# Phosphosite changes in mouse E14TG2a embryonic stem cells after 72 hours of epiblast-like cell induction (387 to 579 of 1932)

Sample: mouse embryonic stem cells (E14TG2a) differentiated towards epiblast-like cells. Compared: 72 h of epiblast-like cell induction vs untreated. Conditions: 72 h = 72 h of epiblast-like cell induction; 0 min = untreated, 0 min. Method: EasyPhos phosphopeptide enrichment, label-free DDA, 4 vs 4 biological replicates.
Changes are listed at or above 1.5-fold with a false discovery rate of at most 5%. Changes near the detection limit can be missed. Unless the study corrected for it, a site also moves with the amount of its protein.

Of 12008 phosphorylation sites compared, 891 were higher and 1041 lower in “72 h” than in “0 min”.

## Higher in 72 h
- Map4k4 S836, Mitogen-activated protein kinase kinase kinase kinase 4 [P97820]: 8.4-fold, 4/4 agree
- Cdc42ep4 S140, Cdc42 effector protein 4 [Q9JM96]: 8.3-fold, 2/2 agree
- Irs2 S1165, Insulin receptor substrate 2 [P81122]: 8.3-fold, 4/4 agree
- Csnk2b S4, Casein kinase II subunit beta [P67871]: 8.3-fold, 4/4 agree
- Hnrnpul2 S224, Heterogeneous nuclear ribonucleoprotein U-like protein 2 [Q00PI9]: 8.2-fold, 3/3 agree
- Lsg1 T403, Large subunit GTPase 1 homolog [Q3UM18]: 8.2-fold, 4/4 agree
- Lsr S313, Lipolysis-stimulated lipoprotein receptor [Q99KG5]: 8.2-fold, 4/4 agree
- Irs2 S303, Insulin receptor substrate 2 [P81122]: 8.1-fold, 4/4 agree
- Magi1 S1341, Membrane-associated guanylate kinase, WW and PDZ domain-containing protein 1 [Q6RHR9]: 8.1-fold, 4/4 agree
- Marcks S138, Myristoylated alanine-rich C-kinase substrate [P26645]: 8-fold, 4/4 agree
- Tcf12 S79, Transcription factor 12 [Q61286]: 8-fold, 3/3 agree
- Mtcl1 T611, Microtubule cross-linking factor 1 [Q3UHU5]: 7.9-fold, 4/4 agree
- Mex3d S570, RNA-binding protein MEX3D [E9PUA0]: 7.9-fold, 4/4 agree
- Zmynd8 S715, Zinc finger, MYND-type containing 8 [A2A484]: 7.8-fold, 4/4 agree
- Zmynd8 S713, Zinc finger, MYND-type containing 8 [A2A484]: 7.8-fold, 4/4 agree
- Peg10 S30, Retrotransposon-derived protein PEG10 [Q7TN75]: 7.8-fold, 4/4 agree
- Llgl1 S982, Lethal(2) giant larvae protein homolog 1 [Q80Y17]: 7.8-fold, 4/4 agree
- Map1b T1784, Microtubule-associated protein 1B [P14873]: 7.7-fold, 4/4 agree
- Rilpl1 S349, RILP-like protein 1 [Q9JJC6]: 7.7-fold, 4/4 agree
- U2surp S934, U2 snRNP-associated SURP motif-containing protein [Q6NV83]: 7.7-fold, 4/4 agree
- Ctnnb1 S191, Catenin beta-1 [Q02248]: 7.7-fold, 4/4 agree
- Rptor S859, Regulatory-associated protein of mTOR [Q8K4Q0]: 7.7-fold, 4/4 agree
- Ranbp10 S361, Ran-binding protein 10 [Q6VN19]: 7.5-fold, 4/4 agree
- Ptpn14 S762, Tyrosine-protein phosphatase non-receptor type 14 [Q62130]: 7.5-fold, 4/4 agree
- Arhgef5 S851, Rho guanine nucleotide exchange factor 5 [E9Q7D5]: 7.3-fold, 4/4 agree
- Ppfibp1 S957, Liprin-beta-1 [Q8C8U0]: 7.3-fold, 4/4 agree
- Cep170b S965, Centrosomal protein of 170 kDa protein B [Q80U49]: 7.2-fold, 4/4 agree
- Znf687 S243, Zinc finger protein 687 [Q9D2D7]: 7.1-fold, 4/4 agree
- Srrm2 S1334, Serine/arginine repetitive matrix protein 2 [Q8BTI8]: 7.1-fold, 4/4 agree
- Utf1 S265, Undifferentiated embryonic cell transcription factor 1 [Q6J1H4]: 7.1-fold, 4/4 agree
- Shroom2 S200, Protein Shroom2 [A2ALU4]: 7.1-fold, 4/4 agree
- Foxk2 S385, Forkhead box protein K2 [Q3UCQ1]: 7-fold, 4/4 agree
- Clasp1 S559, CLIP-associating protein 1 [Q80TV8]: 6.9-fold, 3/3 agree
- Ssbp3 T360, Single-stranded DNA-binding protein 3 [Q9D032]: 6.9-fold, 4/4 agree
- Cdc42ep4 S136, Cdc42 effector protein 4 [Q9JM96]: 6.9-fold, 2/2 agree
- Ccdc6 S233, Coiled-coil domain-containing protein 6 [D3YZP9]: 6.8-fold, 4/4 agree
- Abcc4 T642, ATP-binding cassette sub-family C member 4 [E9Q236]: 6.8-fold, 4/4 agree
- Hdgfl2 S661, Hepatoma-derived growth factor-related protein 2 [Q3UMU9]: 6.8-fold, 4/4 agree
- Shroom4 S460, Protein Shroom4 [Q1W617]: 6.8-fold, 4/4 agree
- Cops3 S423, COP9 signalosome complex subunit 3 [O88543]: 6.8-fold, 4/4 agree
- Nasp S209, Nuclear autoantigenic sperm protein [Q99MD9]: 6.7-fold, 4/4 agree
- Stard10 S284, START domain-containing protein 10 [Q9JMD3]: 6.6-fold, 3/3 agree
- Utf1 S18, Undifferentiated embryonic cell transcription factor 1 [Q6J1H4]: 6.6-fold, 4/4 agree
- Shfl T250, Shiftless antiviral inhibitor of ribosomal frameshifting protein homolog [Q8CAK3]: 6.6-fold, 4/4 agree
- Shfl S249, Shiftless antiviral inhibitor of ribosomal frameshifting protein homolog [Q8CAK3]: 6.6-fold, 4/4 agree
- Shfl T253 and/or S256, Shiftless antiviral inhibitor of ribosomal frameshifting protein homolog [Q8CAK3]: 6.6-fold, 4/4 agree
- Irs1 S1097, Insulin receptor substrate 1 [P35569]: 6.6-fold, 4/4 agree
- Ccdc6 S237, Coiled-coil domain-containing protein 6 [D3YZP9]: 6.6-fold, 4/4 agree
- Irs2 S1089, Insulin receptor substrate 2 [P81122]: 6.5-fold, 4/4 agree
- Rps6 S235, Small ribosomal subunit protein eS6 [P62754]: 6.5-fold, 3/3 agree
- Tfe3 S557, Transcription factor E3 [Q64092]: 6.5-fold, 4/4 agree
- Mxra7 S79, Matrix-remodeling-associated protein 7 [Q9CZH7]: 6.5-fold, 4/4 agree
- Plekhg3 T1128, Pleckstrin homology domain-containing family G member 3 [Q4VAC9]: 6.5-fold, 2/2 agree
- Tasor2 S698, Protein TASOR 2 [Q5DTT3]: 6.4-fold, 3/3 agree
- Srrm2 S1577, Serine/arginine repetitive matrix protein 2 [Q8BTI8]: 6.4-fold, 4/4 agree
- Slc4a7 S271, Anion exchange protein [Q8BTY2]: 6.4-fold, 3/3 agree
- Pak1 T212, Non-specific serine/threonine protein kinase [O88643]: 6.3-fold, 3/3 agree
- Pogz S442, Pogo transposable element with ZNF domain [Q8BZH4]: 6.3-fold, 4/4 agree
- Slc38a1 S56, Sodium-coupled neutral amino acid symporter 1 [Q8K2P7]: 6.3-fold, 3/3 agree

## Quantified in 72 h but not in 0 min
- Sptbn1 S2315, Spectrin beta chain, non-erythrocytic 1 [Q62261]: 4/4 replicates
- Tpr S2118, Nucleoprotein TPR [F6ZDS4]: 4/4 replicates
- Ajuba S165, LIM domain-containing protein ajuba [Q91XC0]: 4/4 replicates
- Ajuba S169, LIM domain-containing protein ajuba [Q91XC0]: 4/4 replicates
- Smc1b S1241 and/or S1244, Structural maintenance of chromosomes protein 1B [Q920F6]: 4/4 replicates
- Prc1 S191, Protein regulator of cytokinesis 1 [Q99K43]: 4/4 replicates
- Mki67 S3061, Proliferation marker protein Ki-67 [E9PVX6]: 4/4 replicates
- Shroom4 S722, Protein Shroom4 [Q1W617]: 4/4 replicates
- Champ1 S272, Chromosome alignment-maintaining phosphoprotein 1 [Q8K327]: 4/4 replicates
- Champ1 S276, Chromosome alignment-maintaining phosphoprotein 1 [Q8K327]: 4/4 replicates
- Zmynd8 S656, Zinc finger, MYND-type containing 8 [A2A484]: 4/4 replicates
- Mier1 S372, Mesoderm induction early response protein 1 [Q5UAK0]: 4/4 replicates
- Casp8ap2 T1528, CASP8-associated protein 2 [Q9WUF3]: 4/4 replicates
- Helq T40, Helicase POLQ-like [Q2VPA6]: 4/4 replicates
- Cers2 S341, Ceramide synthase 2 [Q924Z4]: 4/4 replicates
- Utp18 S27, U3 small nucleolar RNA-associated protein 18 homolog [Q5SSI6]: 4/4 replicates

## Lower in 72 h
- Vim S56, Vimentin [P20152]: 7.1-fold, 4/4 agree
- Nhsl3 S838, NHS-like protein 3 [A2A7S8]: 7.1-fold, 2/2 agree
- Pex14 S249, Peroxisomal membrane protein PEX14 [Q9R0A0]: 7-fold, 2/2 agree
- Arpp19 S104, cAMP-regulated phosphoprotein 19 [P56212]: 7-fold, 4/4 agree
- Cyld S414 and/or S418, Ubiquitin carboxyl-terminal hydrolase CYLD [Q80TQ2]: 7-fold, 2/2 agree
- Gm15091 S384, Predicted gene 15091 [B1AZM2]: 6.9-fold, 4/4 agree
- Akap2 S692, A-kinase anchor protein 2 [A2API8]: 6.9-fold, 3/3 agree
- Map4 S871, Microtubule-associated protein 4 [P27546]: 6.9-fold, 4/4 agree
- Stard3nl S218, STARD3 N-terminal-like protein [Q9DCI3]: 6.9-fold, 3/3 agree
- Kif13b T1810, Kinesin-like protein [E9Q4K7]: 6.8-fold, 2/2 agree
- Arhgef11 S271, Rho guanine nucleotide exchange factor 11 [E9Q0A3]: 6.7-fold, 2/2 agree
- Sos1 S1251, Son of sevenless homolog 1 [Q62245]: 6.7-fold, 3/3 agree
- Hormad1 S307, HORMA domain-containing protein 1 [Q9D5T7]: 6.7-fold, 3/3 agree
- Pcm1 S428, Pericentriolar material 1 protein [Q9R0L6]: 6.7-fold, 3/3 agree
- Llgl1 S992, Lethal(2) giant larvae protein homolog 1 [Q80Y17]: 6.7-fold, 4/4 agree
- 1700013H16Rik S124, RIKEN cDNA 1700013H16 gene [Q9DAC5]: 6.7-fold, 3/3 agree
- Phf11 S169, PHD finger protein 11 [A6H5X4]: 6.7-fold, 3/3 agree
- Nhsl3 S543, NHS-like protein 3 [A2A7S8]: 6.6-fold, 4/4 agree
- Rab11fip1 S282, Rab11 family-interacting protein 1 [Q9D620]: 6.6-fold, 2/2 agree
- Rhox6 S226, Homeobox protein PSX [O70238]: 6.6-fold, 2/2 agree
- Osbpl11 S182, Oxysterol-binding protein [Q8CI95]: 6.5-fold, 3/3 agree
- Chd2 S1794, Chromodomain-helicase-DNA-binding protein 2 [E9PZM4]: 6.4-fold, 2/2 agree
- Nanog S40, Homeobox protein NANOG [Q80Z64-2]: 6.4-fold, 4/4 agree
- Jade1 S90, Protein Jade-1 [Q6ZPI0]: 6.3-fold, 4/4 agree
- Ulk1 S637, Serine/threonine-protein kinase ULK1 [O70405]: 6.2-fold, 4/4 agree
- Itsn1 S971, Intersectin-1 [Q9Z0R4]: 6.2-fold, 4/4 agree
- Mrtfb S66, Myocardin-related transcription factor B [P59759]: 6.2-fold, 3/3 agree
- Synj1 S1084, Synaptojanin-1 [Q8CHC4]: 6.2-fold, 4/4 agree
- Sox2 S253, Transcription factor SOX-2 [P48432]: 6.2-fold, 4/4 agree
- Gm15091 S388, Predicted gene 15091 [B1AZM2]: 6.2-fold, 4/4 agree
- Arhgap17 S739, Rho GTPase-activating protein 17 [Q3UIA2]: 6.1-fold, 3/3 agree
- Tpd52 S40, Tumor protein D52 [Q62393]: 6.1-fold, 4/4 agree
- Camsap3 S1054, Calmodulin-regulated spectrin-associated protein 3 [Q80VC9]: 6-fold, 4/4 agree
- Cabin1 T2118, Calcineurin-binding protein cabin-1 [G3X8Q1]: 6-fold, 4/4 agree
- Tnrc18 S1062, Trinucleotide repeat-containing gene 18 protein [Q80WC3]: 6-fold, 3/3 agree
- Cdyl S211, Chromodomain Y-like protein [Q9WTK2]: 6-fold, 3/3 agree
- Tpd52 S36, Tumor protein D52 [Q62393]: 6-fold, 3/3 agree
- Dock5 T1793, Dedicator of cytokinesis protein 5 [B2RY04]: 6-fold, 2/2 agree
- Prrc2b S415, Protein PRRC2B [Q7TPM1]: 6-fold, 4/4 agree
- Sh3bp1 S262, SH3 domain-binding protein 1 [P55194]: 6-fold, 4/4 agree
- Ostf1 S214, Osteoclast-stimulating factor 1 [Q62422]: 5.9-fold, 4/4 agree
- Cep55 S434, Centrosomal protein of 55 kDa [Q8BT07]: 5.9-fold, 4/4 agree
- Add3 S681, Gamma-adducin [Q9QYB5]: 5.9-fold, 3/3 agree
- Slc9a1 S697, Sodium/hydrogen exchanger 1 [Q61165]: 5.9-fold, 4/4 agree
- Peak1 S1203 and/or S1206, Inactive tyrosine-protein kinase PEAK1 [Q69Z38]: 5.9-fold, 4/4 agree
- Cars1 S390, Cysteine--tRNA ligase, cytoplasmic [Q9ER72]: 5.8-fold, 2/2 agree
- Itsn1 S897, Intersectin-1 [Q9Z0R4]: 5.8-fold, 4/4 agree
- Tmem51 S159, Transmembrane protein 51 [Q99LG1]: 5.8-fold, 4/4 agree
- Plekhg5 S938, Pleckstrin homology domain-containing family G member 5 [Q66T02]: 5.8-fold, 3/3 agree
- Fkbp15 S1091, FK506-binding protein 15 [Q6P9Q6]: 5.8-fold, 4/4 agree
- Tmem51 S151, Transmembrane protein 51 [Q99LG1]: 5.8-fold, 4/4 agree
- Macf1 S3085, Microtubule-actin cross-linking factor 1 [E9PVY8]: 5.7-fold, 4/4 agree
- Arhgap17 S575, Rho GTPase-activating protein 17 [Q3UIA2]: 5.7-fold, 4/4 agree
- Aak1 S635, AP2-associated protein kinase 1 [Q3UHJ0]: 5.7-fold, 3/3 agree
- Ranbp2 T896, E3 SUMO-protein ligase RanBP2 [Q9ERU9]: 5.7-fold, 4/4 agree
- Sh3pxd2a S546, SH3 and PX domain-containing protein 2A [O89032]: 5.7-fold, 2/2 agree
- Smg9 S2, Nonsense-mediated mRNA decay factor SMG9 [Q9DB90]: 5.7-fold, 4/4 agree
- Tnrc18 S1053, Trinucleotide repeat-containing gene 18 protein [Q80WC3]: 5.6-fold, 4/4 agree
- Cabin1 T2123, Calcineurin-binding protein cabin-1 [G3X8Q1]: 5.6-fold, 4/4 agree

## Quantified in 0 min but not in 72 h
- Ksr1 S392, Kinase suppressor of Ras 1 [Q61097]: 4/4 replicates
- Dennd2c S180, DENN domain-containing protein 2C [Q6P9P8]: 4/4 replicates
- Mast2 S1341, Microtubule-associated serine/threonine-protein kinase 2 [E9Q1Q1]: 4/4 replicates
- Epb4.1l1 S666, Band 4.1-like protein 1 [A2AUK5]: 4/4 replicates
- Mapt T695, Microtubule-associated protein [P10637]: 4/4 replicates
- Osbpl10 S203, Oxysterol-binding protein-related protein 10 [S4R1M9]: 4/4 replicates
- Sccpdh S217, Saccharopine dehydrogenase-like oxidoreductase [Q8R127]: 4/4 replicates
- Fry S2515, Protein furry homolog [E9Q8I9]: 4/4 replicates
- Frmd6 S511, FERM domain-containing protein 6 [Q8C0V9]: 4/4 replicates
- Slc52a3 S273, Solute carrier family 52, riboflavin transporter, member 3 [Q9D6X5]: 4/4 replicates
- Bcl3 S377, B-cell lymphoma 3 protein homolog [Q9Z2F6]: 4/4 replicates
- Phf11 S152, PHD finger protein 11 [A6H5X4]: 4/4 replicates
- Gjb3 S257, Gap junction beta-3 protein [P28231]: 4/4 replicates
- Mdc1 S438, Mediator of DNA damage checkpoint protein 1 [Q5PSV9]: 4/4 replicates
- Cobl S332, Protein cordon-bleu [Q5NBX1]: 4/4 replicates
- Klf2 S246, Krueppel-like factor 2 [Q60843]: 4/4 replicates
- Zeb1 S682, Zinc finger E-box-binding homeobox 1 [Q64318]: 4/4 replicates
- Mtmr12 S564, Myotubularin-related protein 12 [Q80TA6]: 4/4 replicates
- Zbtb22 S203, Zinc finger and BTB domain-containing protein 22 [Q9Z0G7]: 4/4 replicates
- Sec22b S137, Vesicle-trafficking protein SEC22b [O08547]: 4/4 replicates
- Brpf3 S437, Bromodomain and PHD finger-containing protein 3 [B2KF05]: 4/4 replicates
- Riox1 S107, Ribosomal oxygenase 1 [Q9JJF3]: 4/4 replicates
- Lrba S1228, Lipopolysaccharide-responsive and beige-like anchor protein [Q9ESE1]: 4/4 replicates
- Zc3hav1 S324, Zinc finger CCCH-type antiviral protein 1 [D3Z5I1]: 4/4 replicates
- Smtnl2 S213, Smoothelin-like protein 2 [Q8CI12]: 4/4 replicates
- Fryl S1979, FRY like transcription coactivator [F8VQ05]: 4/4 replicates
- Fryl S1982, FRY like transcription coactivator [F8VQ05]: 4/4 replicates
- Zfp42 S95, Zinc finger protein 42 [P22227]: 4/4 replicates
- Zfp42 S98, Zinc finger protein 42 [P22227]: 4/4 replicates
- Ulk1 S638, Serine/threonine-protein kinase ULK1 [O70405]: 4/4 replicates
- Gjb3 T268, Gap junction beta-3 protein [P28231]: 4/4 replicates
- Morc1 S946, MORC family CW-type zinc finger protein 1 [Q9WVL5]: 4/4 replicates
- Morc1 S949, MORC family CW-type zinc finger protein 1 [Q9WVL5]: 4/4 replicates
- Dnajc6 S733, Auxilin [Q80TZ3]: 4/4 replicates
- N4bp2 S1051, NEDD4-binding protein 2-like 2 [F8VQG7]: 4/4 replicates
- Sntb2 S213, Beta-2-syntrophin [Q61235]: 4/4 replicates
- Elf4 S633, ETS-related transcription factor Elf-4 [Q9Z2U4]: 4/4 replicates
- Mast4 S1375, Microtubule-associated serine/threonine-protein kinase 4 [Q811L6]: 4/4 replicates
- Kdm1b S253, Lysine-specific histone demethylase 1B [Q8CIG3]: 4/4 replicates
- Zbtb44 S159, Zinc finger and BTB domain-containing protein 44 [Q8R0A2]: 4/4 replicates
- Atxn3 S219, Ataxin-3 [Q9CVD2]: 4/4 replicates
- Slc52a3 S265, Solute carrier family 52, riboflavin transporter, member 3 [Q9D6X5]: 4/4 replicates
- Tesk2 S369, Dual specificity testis-specific protein kinase 2 [Q8VCT9]: 4/4 replicates
- Dlc1 S129, Rho GTPase-activating protein 7 [Q9R0Z9]: 4/4 replicates
- Lire1 S141, LINE-1 retrotransposable element ORF1 protein [P11260]: 4/4 replicates
- Mtss1 S276, Protein MTSS 1 [Q8R1S4]: 4/4 replicates
- Ftl1 S86, Ferritin [P29391]: 4/4 replicates
- Tns3 T632, Tensin-3 [Q5SSZ5]: 4/4 replicates
- Smtnl2 S226, Smoothelin-like protein 2 [Q8CI12]: 4/4 replicates
- Baz2b T1200, Bromodomain adjacent to zinc finger domain protein 2B [A2AUY4]: 4/4 replicates
- Spast S266, Spastin [Q9QYY8]: 4/4 replicates
- Cdkn1a S78, Cyclin-dependent kinase inhibitor 1 [P39689]: 4/4 replicates
- Apc S2466, Adenomatous polyposis coli protein [Q61315]: 4/4 replicates
- Rfx2 S26, DNA-binding protein RFX2 [P48379]: 4/4 replicates
- Tab3 S387, TGF-beta-activated kinase 1 and MAP3K7-binding protein 3 [Q571K4]: 4/4 replicates
- Zc3hav1 S564, Zinc finger CCCH-type antiviral protein 1 [D3Z5I1]: 4/4 replicates
- Nr2c2 S19, Nuclear receptor subfamily 2 group C member 2 [P49117]: 4/4 replicates
- Nab2 S159, NGFI-A-binding protein 2 [Q61127]: 4/4 replicates
- Nab2 S162, NGFI-A-binding protein 2 [Q61127]: 4/4 replicates